== SAUSA300_1687 FtsK/SpoIIIE family protein, Staphylococcus aureus ==

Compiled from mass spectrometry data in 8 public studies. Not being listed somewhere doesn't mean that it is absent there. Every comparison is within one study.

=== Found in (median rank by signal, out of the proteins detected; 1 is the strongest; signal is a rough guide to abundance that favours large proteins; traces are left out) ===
* cultured cells | #450 of 1400 (7 studies, 160 to 640)

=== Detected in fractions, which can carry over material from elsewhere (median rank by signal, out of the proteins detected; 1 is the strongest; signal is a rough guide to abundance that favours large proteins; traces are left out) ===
* cultured cells, cell surface | #120 of 560 (1 study)

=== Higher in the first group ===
* secreted proteins from Staphylococcus aureus USA300 LAC cultures grown in TSB | 6 h vs 3 h of growth | 1.6x (n=4)
* secreted proteins from Staphylococcus aureus USA300 LAC cultures grown in TSB | 16 h vs 3 h of growth | 1.8x (n=4)
* Staphylococcus aureus JE2 (MRSA) cultures grown on agar | growth in milk vs growth on bovine serum | 1.8x (n=5)

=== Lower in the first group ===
* Staphylococcus aureus USA300 LAC wild-type cells grown in TSB | 500 µM 2,2-dipyridyl (6 h) vs untreated | 1.7x (n=3)
* Staphylococcus aureus USA300 Lac (JE2) cells | 6 µM L15 (5 h) vs DMSO | 2.6x (n=4)
* Staphylococcus aureus JE2 (MRSA) cultures grown on agar | growth on bovine serum vs growth on BHI | 1.9x (n=5)